## Glycine max GLYMA_11G098700, Peptidyl-prolyl cis-trans isomerase [A0A0R0HEL8]

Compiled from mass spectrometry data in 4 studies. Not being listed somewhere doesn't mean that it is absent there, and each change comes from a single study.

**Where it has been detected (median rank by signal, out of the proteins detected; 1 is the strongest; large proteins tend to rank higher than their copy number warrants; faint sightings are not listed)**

radicle; rank 14 of 3100 (1 study)
leaf; rank 140 of 4000 (2 studies, 110 to 170)
root; rank 190 of 5500 (1 study)
leaf (Glycine max with Tetranychus urticae); rank 330 of 840 (1 study)